## LSM7 (U6 snRNA-associated Sm-like protein LSm7), Homo sapiens [Q9UK45] (entries 1 to 291 of 583)

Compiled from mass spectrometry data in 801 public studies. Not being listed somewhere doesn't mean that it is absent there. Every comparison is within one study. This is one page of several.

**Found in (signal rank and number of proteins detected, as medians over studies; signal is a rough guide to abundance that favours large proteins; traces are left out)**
mobilized peripheral blood CD34+ cells: no. 470 of 8300 (1 study)
QBI-293 cells: no. 430 of 7000 (1 study)
OPM-2 cells: no. 470 of 8100 (1 study)
prostate cancer cells: no. 480 of 8400 (2 studies, 140 to 820)
LP-1 cells: no. 500 of 8100 (1 study)
leukemic stem/progenitor cells: no. 590 of 7800 (1 study)
LUHMES cells: no. 530 of 4700 (2 studies, 490 to 570)
AMO-1 cells: no. 500 of 3900 (2 studies, 400 to 600)
iPSC-derived dopaminergic neurons: no. 830 of 8800 (1 study)
lung adenocarcinoma cells: no. 680 of 5600 (3 studies, 660 to 970)
2-cell embryo: no. 710 of 6100 (1 study)
aortic endothelial cells: no. 930 of 8600 (1 study)
induced hepatocytes: no. 770 of 5900 (1 study)
VL-17A cells: no. 800 of 6100 (1 study)
brain endothelial cells: no. 940 of 8500 (1 study)
chronic lymphocytic leukemia cells: no. 650 of 4000 (2 studies, 620 to 680)
ES-2 cells: no. 720 of 4800 (1 study)
IGROV1 cells: no. 760 of 5200 (1 study)
skin fibroblasts: no. 800 of 5700 (3 studies, 720 to 2000)
Flp-In 293 cells: no. 930 of 7700 (1 study)
neurons: no. 840 of 5800 (1 study)
MM.1S cells: no. 820 of 5400 (7 studies, 460 to 2200)
epithelial cells: no. 600 of 2900 (1 study)
cardiac endothelial cells: no. 1100 of 8400 (1 study)
double-positive cells: no. 880 of 5800 (1 study)
imBMEP-A cells: no. 690 of 3500 (1 study)
skin tumor: no. 940 of 6500 (1 study)
lung endothelial cells: no. 1100 of 8500 (1 study)
HEL cells: no. 870 of 5500 (1 study)
Jurkat cells: no. 990 of 6500 (15 studies, middle half 790 to 2200)
H1299 cells: no. 1000 of 7300 (3 studies, 850 to 4100)
liver endothelial cells: no. 1100 of 8400 (1 study)
pancreatic stroma: no. 920 of 5300 (1 study)
OCI cells: no. 680 of 2900 (1 study)
iPSC-derived midbrain dopaminergic neurons: no. 1100 of 6800 (2 studies, 330 to 1800)
kidney endothelial cells: no. 1200 of 8500 (1 study)
SU-DIPGXIII cells: no. 670 of 2600 (1 study)
melanoma: no. 1100 of 7300 (3 studies, 800 to 3800)
HD-MB03 cells: no. 870 of 4300 (2 studies, 460 to 1300)
MelJuSo cells: no. 1100 of 6700 (1 study)
A2780 cells: no. 1000 of 6100 (4 studies, 680 to 1400)
endothelial colony forming cells: no. 1200 of 8300 (1 study)
Merkel cell carcinoma xenograft tumor (Homo sapiens with Mus musculus): no. 1400 of 11000 (1 study)
pluripotent stem cells: no. 1000 of 5600 (1 study)
CD34+ hematopoietic stem/progenitor cells: no. 1200 of 7000 (1 study)
neural progenitor cells: no. 1100 of 5700 (5 studies, 330 to 1400)
circulating osteoprogenitor cells: no. 750 of 2900 (1 study)
colorectal tumor: no. 1100 of 6100 (3 studies, 990 to 3300)
adipose-derived stem cells: no. 800 of 3100 (1 study)
H460 cells: no. 1000 of 4800 (2 studies, 390 to 1600)
LGG275 astrocytoma cells: no. 1100 of 5300 (1 study)
pelvis: no. 1100 of 5400 (1 study)
iPSC-derived midbrain progenitor cells: no. 1200 of 6700 (1 study)
SK-N-BE(2)-C cells: no. 1000 of 4700 (1 study)
blood outgrowth endothelial cells: no. 1300 of 8300 (1 study)
lymphoma cell lines: no. 1400 of 9100 (1 study)
pelvis bone marrow: no. 1100 of 5500 (1 study)
patient-derived glioblastoma cells: no. 950 of 4100 (1 study)
CD4+ T cells: no. 1300 of 7700 (3 studies, 430 to 1500)
B-ALL cells: no. 640 of 1800 (1 study)
BE(2)-C cells: no. 1300 of 7400 (1 study)
rectal cancer: no. 960 of 4000 (1 study)
SK-BR-3 cells: no. 1000 of 4500 (2 studies, 450 to 1600)
NCI-H23 cells: no. 1100 of 5400 (2 studies, 910 to 1400)
vertebra bone marrow: no. 1200 of 5400 (1 study)
SeAx cells: no. 920 of 3500 (1 study)
DU145 cells: no. 1300 of 6200 (2 studies)
Huh7 cells (Homo sapiens with Dengue virus): no. 680 of 1800 (1 study)
AGS cells: no. 1200 of 5300 (3 studies, 1100 to 2100)
MOLM-13 cells: no. 1200 of 5800 (3 studies, 860 to 3100)
HEK293 cells: no. 1300 of 6200 (34 studies, middle half 780 to 1900)
astrocytes: no. 1000 of 4000 (3 studies, 960 to 2800)
A431 cells: no. 1300 of 6200 (4 studies, 980 to 1600)
PC-3 cells: no. 1300 of 6900 (3 studies, 660 to 1900)
T-ALL cells: no. 1400 of 7500 (1 study)
SK-MEL-2 cells: no. 1300 of 6600 (1 study)
hematopoietic stem cells: no. 970 of 3500 (1 study)
induced pluripotent stem cells: no. 1300 of 6200 (15 studies, middle half 1100 to 2000)
LPS141 cells: no. 1400 of 6600 (1 study)
coronary artery endothelial cells: no. 1100 of 4700 (3 studies, 770 to 1400)
intestinal epithelial cell monolayers: no. 1200 of 5500 (1 study)
H441 cells: no. 1500 of 7600 (3 studies, 960 to 1600)
naive T cells: no. 1200 of 5400 (1 study)
SW620 cells: no. 1400 of 7200 (2 studies, 1300 to 1500)
vertebra: no. 1300 of 5700 (1 study)
Panc-1 cells: no. 1300 of 5900 (7 studies, 930 to 3300)
EA.hy926 cells: no. 1500 of 7900 (2 studies, 1300 to 1800)
AML cells: no. 1300 of 6000 (3 studies, 1200 to 3400)
Huh7 xenograft tumor (Homo sapiens with Mus musculus): no. 1100 of 4400 (1 study)
BeWo b30 cells: no. 1100 of 4000 (1 study)
dermal fibroblasts: no. 1300 of 5700 (5 studies, 1100 to 3400)
bone marrow mesenchymal progenitor cells: no. 1000 of 3500 (1 study)
ovary: no. 1000 of 3600 (2 studies, 840 to 1200)
K029A cells: no. 1400 of 6300 (1 study)
medulloblastoma: no. 1500 of 7700 (2 studies, 1200 to 1800)
OKF6/TERT1 cells: no. 1100 of 4100 (1 study)
EBC-1 cells: no. 1200 of 5000 (2 studies, 840 to 1600)
thymus: no. 980 of 3100 (1 study)
HEK293 Flp-In cells: no. 1600 of 8400 (1 study)
choroid plexus organoids: no. 1400 of 6300 (1 study)
CHME3 cells: no. 1100 of 3800 (1 study)
Ewing sarcoma xenograft tumors (Homo sapiens with Mus musculus): no. 1300 of 5600 (1 study)
MV4-11 cells: no. 1400 of 6000 (5 studies, 800 to 2700)
BEAS-2B cells: no. 910 of 2500 (1 study)
Huh7 cells: no. 1500 of 7200 (9 studies, middle half 1200 to 2800)
LNCaP AI cells: no. 1500 of 6700 (1 study)
Kasumi-1 cells: no. 1200 of 4500 (3 studies, 1100 to 1800)
differentiated neurons: no. 1000 of 3200 (1 study)
PANC-1 and stellate cell co-culture: no. 860 of 2200 (1 study)
OVSAHO cells: no. 1300 of 5000 (1 study)
AML blasts: no. 1300 of 5000 (1 study)
SH-SY5Y cells: no. 1600 of 7300 (12 studies, middle half 1100 to 2500)
skull bone marrow: no. 1200 of 4300 (1 study)
U1 cells (Homo sapiens with Human immunodeficiency virus 1): no. 1500 of 6400 (1 study)
stratum corneum: no. 1100 of 3500 (1 study)
articular chondrocytes: no. 1600 of 7200 (1 study)
N/TERT-1 keratinocytes: no. 1600 of 6900 (1 study)
LNCaP cells: no. 1500 of 6000 (3 studies, 970 to 2000)
colorectal adenoma: no. 1400 of 5200 (2 studies, 830 to 1900)
SK-MEL-147 cells: no. 1700 of 8000 (1 study)
22Rv1 cells: no. 1300 of 4900 (7 studies, 630 to 3200)
OCI-AML3 cells: no. 1300 of 4300 (3 studies, 1200 to 3000)
aortic smooth muscle cells: no. 1400 of 5300 (1 study)
skull: no. 1200 of 4200 (2 studies, 1100 to 1400)
HUVEC: no. 1800 of 8500 (3 studies, 870 to 3800)
HAP1 cells: no. 1600 of 6700 (10 studies, middle half 1000 to 2400)
JHOC-5 cells: no. 1400 of 5100 (1 study)
MCF-7 cells: no. 1500 of 6100 (18 studies, middle half 1000 to 2000)
Ishikawa cells: no. 1600 of 6800 (1 study)
kidney organoids: no. 1200 of 3500 (1 study)
blastocyst: no. 1500 of 5800 (1 study)
monocyte-derived macrophages: no. 1500 of 5800 (5 studies, 1200 to 3700)
induced neurons: no. 1600 of 6900 (4 studies, 1200 to 3000)
K562 cells: no. 1600 of 6200 (18 studies, middle half 960 to 2400)
Caki-1 cells: no. 940 of 2200 (1 study)
MO3.13 cells: no. 820 of 1700 (1 study)
neuroepithelial stem cells: no. 1100 of 3200 (1 study)
brainstem organoids: no. 1100 of 3000 (1 study)
medulloblastoma tumor: no. 1800 of 8300 (1 study)
THP-1 cells: no. 1600 of 6000 (11 studies, middle half 720 to 1700)
SW480 cells: no. 1800 of 7900 (5 studies, 1000 to 2900)
iPSC-derived cardiomyocytes: no. 1600 of 6400 (4 studies, 720 to 2800)
HK-2 cells: no. 1400 of 4600 (2 studies, 740 to 2000)
DAOY cells: no. 1600 of 5900 (2 studies, 1100 to 2000)
ReN-derived astrocytes: no. 1000 of 2300 (1 study)
BT-474 cells: no. 1900 of 8000 (2 studies, 1500 to 2200)
HT-29 cells: no. 2000 of 9100 (3 studies, 1100 to 2300)
germinal vesicle oocytes: no. 1600 of 6000 (1 study)
enteroids: no. 1700 of 6300 (1 study)
NIH:OVCAR-3 cells: no. 1500 of 4900 (1 study)
fibroblasts: no. 1600 of 6000 (4 studies, 800 to 3600)
air-liquid interface bronchial epithelial cultures (Homo sapiens with Rhinovirus C): no. 920 of 1900 (1 study)
iPSC-derived neuronal cells: no. 1800 of 7600 (1 study)
cerebral organoids: no. 1700 of 6500 (6 studies, 1400 to 2500)
KURAMOCHI cells: no. 1500 of 5100 (1 study)
SK-N-BE(2) cells: no. 1700 of 6600 (2 studies, 820 to 2600)
HSC-6 cells: no. 1200 of 3200 (1 study)
intestinal organoid monolayers (Homo sapiens with microbial community): no. 1700 of 6300 (1 study)
DLD-1 cells: no. 1700 of 6600 (5 studies, 1100 to 2300)
SW1463 cells: no. 2000 of 8600 (1 study)
NCI-H2030 cells: no. 1600 of 5600 (2 studies)
NCI-H292 cells: no. 960 of 2000 (1 study)
teratoma: no. 1200 of 3400 (1 study)
luminal progenitor cells: no. 1600 of 5800 (1 study)
pancreatic neuroendocrine neoplasm: no. 1800 of 7000 (1 study)
memory T cells: no. 1600 of 5500 (1 study)
brain organoids (Homo sapiens with Oropouche virus): no. 1600 of 5200 (1 study)
CD8+ CAR-T cells: no. 1700 of 6400 (1 study)
H9 embryonic stem cells: no. 1500 of 4600 (1 study)
low-grade serous ovarian carcinoma cell lines: no. 1600 of 5500 (1 study)
bone marrow plasma cells: no. 1400 of 3900 (1 study)
lentoid bodies: no. 2100 of 8700 (1 study)
colon organoids: no. 1500 of 4800 (2 studies, 1400 to 1700)
DKFZ-BT40 cells: no. 1700 of 5600 (1 study)
cardiac organoids: no. 1600 of 5200 (2 studies, 1400 to 1800)
U2OS cells: no. 1800 of 6600 (11 studies, middle half 1400 to 2500)
cholangiocytes: no. 1900 of 7500 (1 study)
SUIT-2 cells: no. 1000 of 2100 (1 study)
Burkitt lymphoma tumor: no. 1600 of 4900 (1 study)
cultured cancer cells: no. 2100 of 8300 (1 study)
frontal cortex: no. 1700 of 5500 (2 studies, 1500 to 1900)
Ramos cells: no. 1500 of 4500 (5 studies, 940 to 4200)
PeTa cells: no. 1400 of 3700 (1 study)
NCI-H1975 cells: no. 2000 of 7900 (1 study)
HL-60 cells: no. 1700 of 5500 (4 studies, 720 to 2900)
MKL-1 cells (Homo sapiens with Merkel cell polyomavirus): no. 1400 of 3900 (1 study)
colon mucosa: no. 1300 of 3100 (2 studies)
HEK293T cells: no. 1700 of 5600 (33 studies, middle half 980 to 2400)
MD55A3 cells: no. 2000 of 7700 (1 study)
U937 cells: no. 1700 of 5400 (6 studies, 690 to 2500)
tumor pericytes: no. 1800 of 5600 (1 study)
prostate cancer organoids: no. 2000 of 7100 (1 study)
BLM cells: no. 2100 of 7700 (1 study)
intrahepatic cholangiocarcinoma cell lines: no. 1200 of 2700 (1 study)
HEK293T cells (Homo sapiens with Severe acute respiratory syndrome coronavirus 2): no. 1700 of 5200 (1 study)
CD4+CCR6+ T cells: no. 1700 of 5000 (1 study)
pericytes (Homo sapiens with Severe acute respiratory syndrome coronavirus 2): no. 2000 of 6500 (1 study)
LS174T cells: no. 1900 of 6000 (1 study)
SK-OV-3 cells: no. 1400 of 3300 (2 studies, 1000 to 1800)
neutrophils: no. 1500 of 3900 (2 studies, 140 to 2900)
SUM159PT cells: no. 2000 of 6400 (2 studies, 1700 to 2200)
CHLA-266 cells: no. 1300 of 2700 (1 study)
Huh7 cells (Homo sapiens with Zika virus): no. 1000 of 1800 (1 study)
SF188 cells: no. 1300 of 2800 (1 study)
HMC3 cells: no. 2200 of 8100 (2 studies, 1300 to 3200)
bile duct: no. 1700 of 4600 (1 study)
MEG-01 cells: no. 2100 of 7300 (2 studies, 1800 to 2500)
tear fluid: no. 1300 of 2800 (2 studies, 1100 to 1600)
THP-1 cells (Homo sapiens with Mycobacterium marinum): no. 1400 of 3100 (1 study)
umbilical cord blood: no. 1200 of 2200 (1 study)
brain microvascular endothelial cells: no. 1800 of 4900 (5 studies, 1300 to 2000)
293T cells: no. 1900 of 5400 (2 studies, 1200 to 2500)
SiHa cells (Homo sapiens with Human papillomavirus type 16): no. 1600 of 3900 (1 study)
HCT116 cells: no. 1900 of 5800 (25 studies, middle half 1200 to 2600)
lung: no. 2200 of 7300 (4 studies, 1500 to 3000)
lung tumor: no. 2100 of 6800 (2 studies, 1100 to 3200)
breast tumor: no. 1900 of 5700 (2 studies, 530 to 3300)
UMRC-2 cells: no. 1300 of 2400 (1 study)
KG-1a cells: no. 2000 of 6000 (1 study)
MDA-MB-231 cells: no. 1800 of 4700 (23 studies, middle half 1300 to 2500)
PL-21 cells: no. 2000 of 5700 (1 study)
HepG2 cells: no. 2100 of 6400 (14 studies, middle half 1700 to 3300)
Mono-Mac-6 cells: no. 2000 of 6000 (1 study)
tumor: no. 2100 of 6200 (1 study)
liver sinusoidal endothelial cells: no. 2200 of 6800 (1 study)
pericytes (Homo sapiens with Human immunodeficiency virus 1 with Severe acute respiratory syndrome coronavirus 2): no. 2100 of 6500 (1 study)
CFPAC-1 cells: no. 1200 of 2100 (1 study)
Huh7 cells (Homo sapiens with Poliovirus): no. 1100 of 1800 (1 study)
HPAC cells: no. 1200 of 2000 (1 study)
MCF10A cells: no. 2100 of 6300 (7 studies, 1500 to 4500)
peripheral blood AML blasts: no. 2000 of 5500 (1 study)
HaCaT cells: no. 1900 of 4900 (4 studies, 900 to 2600)
MIA PaCa-2 cells: no. 1900 of 5200 (9 studies, middle half 1500 to 2000)
exocrine pancreas parenchyma: no. 2000 of 5900 (1 study)
HepAD38 cells: no. 1800 of 4400 (1 study)
ALL-SIL cells: no. 1500 of 3300 (1 study)
differentiated neural progenitor cells: no. 2100 of 5900 (1 study)
iPS cells: no. 1800 of 4300 (3 studies, 1400 to 1800)
liver metastasis: no. 2200 of 7000 (1 study)
iPSC-derived macrophages: no. 2300 of 7200 (2 studies, 2000 to 2600)
PEO1 cells: no. 2100 of 6300 (1 study)
KARPAS-45 cells: no. 1600 of 3400 (1 study)
low-density neutrophils: no. 1500 of 3200 (1 study)
CaOV3 cells: no. 1900 of 5000 (1 study)
cancer-associated fibroblasts: no. 2200 of 6700 (2 studies)
uterine fluid: no. 1300 of 2400 (1 study)
THP-1 macrophages: no. 1900 of 4800 (8 studies, middle half 1100 to 2100)
blood neutrophils: no. 1700 of 3900 (8 studies, middle half 680 to 2400)
jejunal mucosa: no. 2200 of 6400 (1 study)
iPSC-derived neurons: no. 2200 of 6600 (3 studies, 1000 to 2800)
EOL-1 cells: no. 2100 of 5900 (1 study)
pancreatic islets: no. 2100 of 5800 (2 studies, 1300 to 2900)
H1975 cells: no. 1500 of 3000 (1 study)
neural stem cell spheroids: no. 1400 of 2600 (1 study)
U251 cells: no. 2300 of 6600 (2 studies, 1500 to 3000)
T24 cells: no. 2500 of 7700 (2 studies, 1900 to 3100)
ML-2 cells: no. 2100 of 5800 (1 study)
T cells: no. 1900 of 4400 (4 studies, 1100 to 2300)
HepaRG cells: no. 1400 of 2300 (2 studies, 1200 to 1500)
Caco-2 cells: no. 2000 of 4900 (4 studies, 1300 to 4500)
oocytes: no. 1200 of 1900 (1 study)
primary hepatocytes: no. 2100 of 5400 (2 studies, 1900 to 2200)
PLB-985 cells: no. 2200 of 5900 (1 study)
SGBS preadipocytes: no. 1500 of 2600 (1 study)
DKFZ-BT66 cells: no. 2200 of 5700 (1 study)
cancer cell lines: no. 2400 of 6900 (2 studies, 1400 to 3300)
jejunal enteroids: no. 2400 of 6700 (1 study)
urinary bladder: no. 1900 of 4600 (1 study)
SKM-1 cells: no. 2200 of 6000 (1 study)
endometrium: no. 1800 of 4000 (1 study)
SK-N-SH cells: no. 1700 of 3300 (1 study)
Capan-2 cells: no. 1700 of 3600 (2 studies, 1200 to 2200)
RPE1 cells: no. 2000 of 4600 (3 studies, 1700 to 3000)
adipose tissue mast cells: no. 1600 of 3000 (1 study)
jejunal enterocytes: no. 2300 of 6200 (1 study)
MM6 cells: no. 2200 of 5900 (1 study)
OCI-AML2 cells: no. 2100 of 5200 (2 studies, 1700 to 2600)
CD34+ bone marrow cells: no. 1900 of 4100 (1 study)
skin mast cells: no. 1600 of 2900 (1 study)
UM-UC-3 cells: no. 1900 of 4100 (2 studies, 1500 to 2300)
P12-ICHIKAWA cells: no. 1700 of 3300 (1 study)
ME-1 cells: no. 2200 of 5800 (1 study)
exocrine pancreas: no. 2200 of 5800 (2 studies, 1300 to 3100)
Huh7 cells (Homo sapiens with SARS coronavirus): no. 2400 of 6500 (1 study)
A673 cells: no. 2300 of 5900 (2 studies, 1800 to 2800)
Hs 766T cells: no. 1400 of 2100 (1 study)
OCI-AML5 cells: no. 2300 of 5900 (1 study)
293T cells (Homo sapiens with Severe acute respiratory syndrome coronavirus 2): no. 2600 of 7600 (1 study)
H1792 cells: no. 1600 of 2900 (1 study)
SIG-M5 cells: no. 2300 of 5800 (1 study)
PEER cells: no. 1800 of 3400 (1 study)